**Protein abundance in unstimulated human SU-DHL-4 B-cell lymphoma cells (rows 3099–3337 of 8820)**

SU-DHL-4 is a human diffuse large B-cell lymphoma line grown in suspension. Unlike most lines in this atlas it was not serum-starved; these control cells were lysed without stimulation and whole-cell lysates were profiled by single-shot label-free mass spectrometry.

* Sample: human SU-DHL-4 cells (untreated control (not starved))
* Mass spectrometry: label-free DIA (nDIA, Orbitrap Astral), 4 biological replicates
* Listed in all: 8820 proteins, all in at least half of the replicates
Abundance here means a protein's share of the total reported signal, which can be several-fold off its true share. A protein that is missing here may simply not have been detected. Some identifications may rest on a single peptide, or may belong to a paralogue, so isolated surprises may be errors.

STAM-binding protein (STAMBP) [O95630]: 41 ppm; Putative phospholipase B-like 2 (PLBD2) [Q8NHP8]: 41 ppm; DNA-directed RNA polymerase I subunit RPA49 (POLR1E) [Q9GZS1]: 41 ppm; Cytochrome c oxidase subunit 1 (MT-CO1) [P00395]: 41 ppm; La-related protein 4 (LARP4) [Q71RC2]: 41 ppm; DNA excision repair protein ERCC-6-like (ERCC6L) [Q2NKX8]: 41 ppm; Signal transducing adapter molecule 1 (STAM) [Q92783]: 41 ppm; Anaphase-promoting complex subunit 1 (ANAPC1) [Q9H1A4]: 41 ppm; RAC-beta serine/threonine-protein kinase (AKT2) [P31751]: 41 ppm; ARF GTPase-activating protein GIT1 (GIT1) [Q9Y2X7]: 40 ppm; ADP-ribosylation factor-like protein 2-binding protein (ARL2BP) [Q9Y2Y0]: 40 ppm; Zinc finger MYM-type protein 2 (ZMYM2) [Q9UBW7]: 40 ppm; Voltage-gated potassium channel subunit beta-2 (KCNAB2) [Q13303]: 40 ppm; tRNA (guanine-N(7)-)-methyltransferase (METTL1) [Q9UBP6]: 40 ppm; Integrator complex subunit 1 (INTS1) [Q8N201]: 40 ppm; Tetratricopeptide repeat protein 4 (TTC4) [O95801]: 40 ppm; Phosphatidylinositol 3-kinase regulatory subunit alpha (PIK3R1) [P27986]: 40 ppm; Trafficking protein particle complex subunit 2-like protein (TRAPPC2L) [Q9UL33]: 40 ppm; Lysosomal Pro-X carboxypeptidase (PRCP) [P42785]: 40 ppm; tRNA (guanine(27)-N(2))-dimethyltransferase (TRMT1L) [Q7Z2T5]: 40 ppm; Exocyst complex component 2 (EXOC2) [Q96KP1]: 40 ppm; Alternative protein MKKS (MKKS) [Q9HB66]: 40 ppm; Leupaxin (LPXN) [O60711]: 40 ppm.
Lipoma-preferred partner (LPP) [Q93052]: 40 ppm; Geranylgeranyl transferase type-2 subunit beta (RABGGTB) [P53611]: 40 ppm; Gamma-taxilin (TXLNG) [Q9NUQ3]: 40 ppm; Calcium/calmodulin-dependent protein kinase type 1D (CAMK1D) [Q8IU85]: 40 ppm; Elongator complex protein 6 (ELP6) [Q0PNE2]: 40 ppm; Myeloid differentiation primary response protein MyD88 (MYD88) [Q99836]: 40 ppm; Probable ATP-dependent RNA helicase DDX10 (DDX10) [Q13206]: 40 ppm; DNA repair protein complementing XP-C cells (XPC) [Q01831]: 40 ppm; General transcription factor 3C polypeptide 2 (GTF3C2) [Q8WUA4]: 40 ppm; Thiosulfate sulfurtransferase (TST) [Q16762]: 40 ppm; BPTF-associated chromatin complex component 1 (BACC1) [Q8IXM2]: 40 ppm; Maleylacetoacetate isomerase (GSTZ1) [O43708]: 40 ppm; 18S rRNA (guanine-N(7))-methyltransferase (BUD23) [O43709]: 40 ppm; Quinone oxidoreductase-like protein 1 (CRYZL1) [O95825]: 40 ppm; Centromere protein V (CENPV) [Q7Z7K6]: 40 ppm; Tether containing UBX domain for GLUT4 (ASPSCR1) [Q9BZE9]: 40 ppm; Protein Wiz (WIZ) [O95785]: 40 ppm; Serine--tRNA ligase, mitochondrial (SARS2) [Q9NP81]: 40 ppm; Golgin subfamily A member 2 (GOLGA2) [Q08379]: 40 ppm; FLYWCH-type zinc finger-containing protein 1 (FLYWCH1) [Q4VC44]: 40 ppm; WD repeat-containing protein 48 (WDR48) [Q8TAF3]: 40 ppm; LEM domain-containing protein 2 (LEMD2) [Q8NC56]: 40 ppm; Glucose-6-phosphatase 3 (G6PC3) [Q9BUM1]: 40 ppm.
Golgi phosphoprotein 3 (GOLPH3) [Q9H4A6]: 40 ppm; Kinetochore protein NDC80 homolog (NDC80) [O14777]: 40 ppm; Type 1 phosphatidylinositol 4,5-bisphosphate 4-phosphatase (PIP4P1) [Q86T03]: 40 ppm; 28S rRNA (uridine-N(3))-methyltransferase (SPOUT1) [Q5T280]: 40 ppm; TNFAIP3-interacting protein 1 (TNIP1) [Q15025]: 40 ppm; Aldehyde dehydrogenase family 3 member B1 (ALDH3B1) [P43353]: 40 ppm; PH-interacting protein (PHIP) [Q8WWQ0]: 40 ppm; Pre-mRNA-splicing factor ATP-dependent RNA helicase DHX16 (DHX16) [O60231]: 40 ppm; Diacylglycerol kinase alpha (DGKA) [P23743]: 40 ppm; 3'-5' RNA helicase YTHDC2 (YTHDC2) [Q9H6S0]: 40 ppm; Glutamine amidotransferase-like class 1 domain-containing protein 1 (GATD1) [Q8NB37]: 40 ppm; Vacuolar fusion protein CCZ1 homolog B (CCZ1B/CCZ1) [P86790]: 40 ppm; Tyrosine-protein phosphatase non-receptor type 2 (PTPN2) [P17706]: 40 ppm; Putative E3 ubiquitin-protein ligase UBR7 (UBR7) [Q8N806]: 40 ppm; TSC22 domain family protein 1 (TSC22D1) [Q15714]: 40 ppm; LIM domain-containing protein 2 (LIMD2) [Q9BT23]: 40 ppm; Alpha-mannosidase 2C1 (MAN2C1) [Q9NTJ4]: 40 ppm; Alanine--tRNA ligase, mitochondrial (AARS2) [Q5JTZ9]: 40 ppm; GEM-interacting protein (GMIP) [Q9P107]: 40 ppm; tRNA (adenine(58)-N(1))-methyltransferase non-catalytic subunit TRM6 (TRMT6) [Q9UJA5]: 39 ppm; RING-type E3 ubiquitin-protein ligase PPIL2 (PPIL2) [Q13356]: 39 ppm; SWI/SNF-related matrix-associated actin-dependent regulator of chromatin subfamily D member 3 (SMARCD3) [Q6STE5]: 39 ppm; Uncharacterized protein C11orf98 (C11orf98) [E9PRG8]: 39 ppm.
Dol-P-Glc:Glc(2)Man(9)GlcNAc(2)-PP-Dol alpha-1,2-glucosyltransferase (ALG10) [Q5BKT4]: 39 ppm; Cytosolic 5'-nucleotidase 3A (NT5C3A) [Q9H0P0]: 39 ppm; Dehydrogenase/reductase SDR family member 1 (DHRS1) [Q96LJ7]: 39 ppm; Ribosomal protein S6 kinase beta-1 (RPS6KB1) [P23443]: 39 ppm; Dystonin (DST) [Q03001]: 39 ppm; Large ribosomal subunit protein bL33m (MRPL33) [O75394]: 39 ppm; Peroxisomal membrane protein PEX14 (PEX14) [O75381]: 39 ppm; Coiled-coil domain-containing protein 93 (CCDC93) [Q567U6]: 39 ppm; FH1/FH2 domain-containing protein 1 (FHOD1) [Q9Y613]: 39 ppm; Beta-2-syntrophin (SNTB2) [Q13425]: 39 ppm; DNA-directed RNA polymerases I, II, and III subunit RPABC3 (POLR2H) [P52434]: 39 ppm; Anion exchange protein 2 (SLC4A2) [P04920]: 39 ppm; Mitochondrial inner membrane protein OXA1L (OXA1L) [Q15070]: 39 ppm; RNA-binding protein 33 (RBM33) [Q96EV2]: 39 ppm; Polyribonucleotide 5'-hydroxyl-kinase Clp1 (CLP1) [Q92989]: 39 ppm; Protein IWS1 homolog (IWS1) [Q96ST2]: 39 ppm; Cytokine receptor-like factor 3 (CRLF3) [Q8IUI8]: 39 ppm; Phosphatidylserine synthase 1 (PTDSS1) [P48651]: 39 ppm; Activating signal cointegrator 1 complex subunit 2 (ASCC2) [Q9H1I8]: 39 ppm; UPF0696 protein C11orf68 (C11orf68) [Q9H3H3]: 39 ppm; Immediate early response 3-interacting protein 1 (IER3IP1) [Q9Y5U9]: 39 ppm; Coilin (COIL) [P38432]: 39 ppm; Rab GTPase-binding effector protein 2 (RABEP2) [Q9H5N1]: 39 ppm.
General transcription factor 3C polypeptide 3 (GTF3C3) [Q9Y5Q9]: 39 ppm; Phosphatidylinositide phosphatase SAC2 (INPP5F) [Q9Y2H2]: 39 ppm; Etoposide-induced protein 2.4 homolog (EI24) [O14681]: 39 ppm; Phosphofurin acidic cluster sorting protein 1 (PACS1) [Q6VY07]: 39 ppm; V-type proton ATPase subunit S1 (ATP6AP1) [Q15904]: 39 ppm; DNA-directed RNA polymerase III subunit RPC5 (POLR3E) [Q9NVU0]: 39 ppm; Copper chaperone for superoxide dismutase (CCS) [O14618]: 39 ppm; NADH-ubiquinone oxidoreductase chain 5 (MT-ND5) [P03915]: 39 ppm; Beta-hexosaminidase subunit alpha (HEXA) [P06865]: 39 ppm; EKC/KEOPS complex subunit GON7 (GON7) [Q9BXV9]: 39 ppm; Choline/ethanolaminephosphotransferase 1 (CEPT1) [Q9Y6K0]: 39 ppm; NADH dehydrogenase [ubiquinone] 1 alpha subcomplex subunit 6 (NDUFA6) [P56556]: 39 ppm; Cytohesin-2 (CYTH2) [Q99418]: 39 ppm; Inhibitor of nuclear factor kappa-B kinase subunit alpha (CHUK) [O15111]: 39 ppm; Peptide-N(4)-(N-acetyl-beta-glucosaminyl)asparagine amidase (NGLY1) [Q96IV0]: 39 ppm; Ubiquitin carboxyl-terminal hydrolase 13 (USP13) [Q92995]: 39 ppm; Torsin-1A (TOR1A) [O14656]: 39 ppm; NAD(+) hydrolase SARM1 (SARM1) [Q6SZW1]: 39 ppm; RNA-binding protein 38 (RBM38) [Q9H0Z9]: 39 ppm; Heat shock factor protein 1 (HSF1) [Q00613]: 39 ppm; Ras-related protein Rab-33A (RAB33A) [Q14088]: 38 ppm; tRNA (guanine(6)-N(2))-methyltransferase THUMP3 (THUMPD3) [Q9BV44]: 38 ppm; Phosphatidate cytidylyltransferase, mitochondrial (TAMM41) [Q96BW9]: 38 ppm.
E3 ubiquitin-protein ligase ARIH2 (ARIH2) [O95376]: 38 ppm; Ras-related protein Rab-9A (RAB9A) [P51151]: 38 ppm; Pleckstrin homology domain-containing family O member 2 (PLEKHO2) [Q8TD55]: 38 ppm; Enhancer of mRNA-decapping protein 3 (EDC3) [Q96F86]: 38 ppm; NADH dehydrogenase [ubiquinone] 1 beta subcomplex subunit 5, mitochondrial (NDUFB5) [O43674]: 38 ppm; Ribosome-binding protein 1 (RRBP1) [Q9P2E9]: 38 ppm; Regulator of microtubule dynamics protein 3 (RMDN3) [Q96TC7]: 38 ppm; Cyclic AMP-responsive element-binding protein 1 (CREB1) [P16220]: 38 ppm; Ras-related protein R-Ras2 (RRAS2) [P62070]: 38 ppm; 2-oxoisovalerate dehydrogenase subunit alpha, mitochondrial (BCKDHA) [P12694]: 38 ppm; Chromosome transmission fidelity protein 18 homolog (CHTF18) [Q8WVB6]: 38 ppm; GDP-Man:Man(3)GlcNAc(2)-PP-Dol alpha-1,2-mannosyltransferase (ALG11) [Q2TAA5]: 38 ppm; NHL repeat-containing protein 2 (NHLRC2) [Q8NBF2]: 38 ppm; Protein UXT (UXT) [Q9UBK9]: 38 ppm; Chromodomain-helicase-DNA-binding protein 1-like (CHD1L) [Q86WJ1]: 38 ppm; Beta-adducin (ADD2) [P35612]: 38 ppm; CCA tRNA nucleotidyltransferase 1, mitochondrial (TRNT1) [Q96Q11]: 38 ppm; Adenosine deaminase (ADA) [P00813]: 38 ppm; Neurabin-2 (PPP1R9B) [Q96SB3]: 38 ppm; TraB domain-containing protein (TRABD) [Q9H4I3]: 38 ppm; CD44 antigen (CD44) [P16070]: 38 ppm; ATPase family AAA domain-containing protein 2 (ATAD2) [Q6PL18]: 38 ppm; Mediator of RNA polymerase II transcription subunit 1 (MED1) [Q15648]: 38 ppm.
Cytoplasmic 60S subunit biogenesis factor ZNF622 (ZNF622) [Q969S3]: 38 ppm; Cellular tumor antigen p53 (TP53) [P04637]: 38 ppm; Diphthine methyl ester synthase (DPH5) [Q9H2P9]: 38 ppm; Ribonuclease P protein subunit p20 (POP7) [O75817]: 38 ppm; Methyltransferase-like 26 (METTL26) [Q96S19]: 38 ppm; Mitochondrial import inner membrane translocase subunit Tim22 (TIMM22) [Q9Y584]: 38 ppm; Deoxycytidylate deaminase (DCTD) [P32321]: 38 ppm; Ketosamine-3-kinase (FN3KRP) [Q9HA64]: 38 ppm; RNA-binding protein 12B (RBM12B) [Q8IXT5]: 38 ppm; Autophagy-related protein 101 (ATG101) [Q9BSB4]: 38 ppm; Cytoplasmic FMR1-interacting protein 1 (CYFIP1) [Q7L576]: 38 ppm; Nuclear envelope pore membrane protein POM 121C (POM121C) [A8CG34]: 38 ppm; Endoplasmic reticulum-Golgi intermediate compartment protein 3 (ERGIC3) [Q9Y282]: 38 ppm; Cytoplasmic aconitate hydratase (ACO1) [P21399]: 38 ppm; Unconventional myosin-IXb (MYO9B) [Q13459]: 38 ppm; Autophagy protein 5 (ATG5) [Q9H1Y0]: 38 ppm; Biliverdin reductase A (BLVRA) [P53004]: 38 ppm; Mediator of RNA polymerase II transcription subunit 23 (MED23) [Q9ULK4]: 38 ppm; Integrator complex subunit 3 (INTS3) [Q68E01]: 38 ppm; Serine/threonine-protein phosphatase 6 regulatory ankyrin repeat subunit A (ANKRD28) [O15084]: 38 ppm; sn-1-specific diacylglycerol lipase ABHD11 (ABHD11) [Q8NFV4]: 38 ppm; Coagulation factor VIII (F8) [P00451]: 38 ppm; DNA mismatch repair protein Msh3 (MSH3) [P20585]: 38 ppm.
Unconventional myosin-Ig (MYO1G) [B0I1T2]: 38 ppm; ATPase WRNIP1 (WRNIP1) [Q96S55]: 38 ppm; Vesicle transport through interaction with t-SNAREs homolog 1B (VTI1B) [Q9UEU0]: 38 ppm; General transcription factor 3C polypeptide 1 (GTF3C1) [Q12789]: 38 ppm; Sterile alpha motif domain-containing protein 1 (SAMD1) [Q6SPF0]: 38 ppm; Phosphoprotein associated with glycosphingolipid-enriched microdomains 1 (PAG1) [Q9NWQ8]: 38 ppm; Putative WAS protein family homolog 3 (WASH3P/WASH2P) [C4AMC7]: 38 ppm; Peptidyl-prolyl cis-trans isomerase G (PPIG) [Q13427]: 38 ppm; Nondiscriminating glutamyl-tRNA synthetase EARS2, mitochondrial (EARS2) [Q5JPH6]: 37 ppm; Protein LTV1 homolog (LTV1) [Q96GA3]: 37 ppm; Small ribosomal subunit protein mS40 (MRPS18B) [Q9Y676]: 37 ppm; Exosome complex component RRP46 (EXOSC5) [Q9NQT4]: 37 ppm; Sodium/potassium-transporting ATPase subunit beta-1 (ATP1B1) [P05026]: 37 ppm; DNA-directed RNA polymerase, mitochondrial (POLRMT) [O00411]: 37 ppm; Factor VII-activating protease (HABP2) [Q14520]: 37 ppm; Syntaxin-8 (STX8) [Q9UNK0]: 37 ppm; Selenide, water dikinase 2 (SEPHS2) [Q99611]: 37 ppm; Protein phosphatase 1 regulatory subunit 14B (PPP1R14B) [Q96C90]: 37 ppm; Ankyrin repeat and KH domain-containing protein 1 (ANKHD1) [Q8IWZ3]: 37 ppm; von Willebrand factor A domain-containing protein 8 (VWA8) [A3KMH1]: 37 ppm; Mitogen-activated protein kinase kinase kinase 20 (MAP3K20) [Q9NYL2]: 37 ppm; Coiled-coil domain-containing protein 83 (CCDC83) [Q8IWF9]: 37 ppm; 5-formyltetrahydrofolate cyclo-ligase (MTHFS) [P49914]: 37 ppm.
Hydroxymethylglutaryl-CoA lyase, mitochondrial (HMGCL) [P35914]: 37 ppm; Costars family protein ABRACL (ABRACL) [Q9P1F3]: 37 ppm; Peptidyl-prolyl cis-trans isomerase-like 4 (PPIL4) [Q8WUA2]: 37 ppm; Dolichyl-diphosphooligosaccharide--protein glycosyltransferase subunit KCP2 (KRTCAP2) [Q8N6L1]: 37 ppm; Aldehyde dehydrogenase family 3 member A2 (ALDH3A2) [P51648]: 37 ppm; Inositol 1,4,5-trisphosphate-gated calcium channel ITPR3 (ITPR3) [Q14573]: 37 ppm; Tissue alpha-L-fucosidase (FUCA1) [P04066]: 37 ppm; Protein BCAP (ODF2L) [Q9ULJ1]: 37 ppm; ATPase family gene 2 protein homolog B (AFG2B) [Q9BVQ7]: 37 ppm; Transmembrane emp24 domain-containing protein 5 (TMED5) [Q9Y3A6]: 37 ppm; GRIP and coiled-coil domain-containing protein 1 (GCC1) [Q96CN9]: 37 ppm; Mitotic-spindle organizing protein 2B (MZT2B) [Q6NZ67]: 37 ppm; COMM domain-containing protein 2 (COMMD2) [Q86X83]: 37 ppm; Transcription and mRNA export factor ENY2 (ENY2) [Q9NPA8]: 37 ppm; Autophagy-related protein 9A (ATG9A) [Q7Z3C6]: 37 ppm; Squalene monooxygenase (SQLE) [Q14534]: 37 ppm; Sorting nexin-17 (SNX17) [Q15036]: 37 ppm; Importin-11 (IPO11) [Q9UI26]: 37 ppm; Protein 4.1 (EPB41) [P11171]: 37 ppm; Protein CMSS1 (CMSS1) [Q9BQ75]: 37 ppm; Inner centromere protein (INCENP) [Q9NQS7]: 37 ppm; Phosphoacetylglucosamine mutase (PGM3) [O95394]: 37 ppm; Phosphatidylinositol-3,5-bisphosphate 3-phosphatase MTMR6 (MTMR6) [Q9Y217]: 37 ppm.
Heat shock 70 kDa protein 4L (HSPA4L) [O95757]: 37 ppm; F-box-like/WD repeat-containing protein TBL1X (TBL1X) [O60907]: 37 ppm; Microtubule-actin cross-linking factor 1, isoforms 1/2/3/4/5 (MACF1) [Q9UPN3]: 37 ppm; Transmembrane protein 230 (TMEM230) [Q96A57]: 37 ppm; DNA-directed RNA polymerase I subunit RPA2 (POLR1B) [Q9H9Y6]: 37 ppm; Small integral membrane protein 20 (SMIM20) [Q8N5G0]: 37 ppm; Carnosine N-methyltransferase (CARNMT1) [Q8N4J0]: 37 ppm; Protein ZNRD2 (ZNRD2) [O60232]: 37 ppm; Conserved oligomeric Golgi complex subunit 2 (COG2) [Q14746]: 37 ppm; Podocalyxin (PODXL) [O00592]: 37 ppm; Mitogen-activated protein kinase 10 (MAPK10) [P53779]: 37 ppm; Conserved oligomeric Golgi complex subunit 7 (COG7) [P83436]: 36 ppm; Peroxisomal membrane protein 2 (PXMP2) [Q9NR77]: 36 ppm; Transmembrane protein 160 (TMEM160) [Q9NX00]: 36 ppm; ER lumen protein-retaining receptor 2 (KDELR2) [P33947]: 36 ppm; Large ribosomal subunit protein uL10m (MRPL10) [Q7Z7H8]: 36 ppm; Transcriptional regulator QRICH1 (QRICH1) [Q2TAL8]: 36 ppm; Nucleus accumbens-associated protein 1 (NACC1) [Q96RE7]: 36 ppm; Ubiquitin thioesterase otulin (OTULIN) [Q96BN8]: 36 ppm; ADP-ribosylation factor GTPase-activating protein 1 (ARFGAP1) [Q8N6T3]: 36 ppm; Runt-related transcription factor 1 (RUNX1) [Q01196]: 36 ppm; Translational activator of cytochrome c oxidase 1 (TACO1) [Q9BSH4]: 36 ppm; Transmembrane protein 245 (TMEM245) [Q9H330]: 36 ppm.
Mitotic spindle assembly checkpoint protein MAD1 (MAD1L1) [Q9Y6D9]: 36 ppm; Elongator complex protein 2 (ELP2) [Q6IA86]: 36 ppm; TBC1 domain family member 13 (TBC1D13) [Q9NVG8]: 36 ppm; Protein ELYS (AHCTF1) [Q8WYP5]: 36 ppm; Large ribosomal subunit protein uL29m (MRPL47) [Q9HD33]: 36 ppm; SAM and SH3 domain-containing protein 3 (SASH3) [O75995]: 36 ppm; Linker for activation of T-cells family member 2 (LAT2) [Q9GZY6]: 36 ppm; Galactose mutarotase (GALM) [Q96C23]: 36 ppm; Splicing factor, suppressor of white-apricot homolog (SFSWAP) [Q12872]: 36 ppm.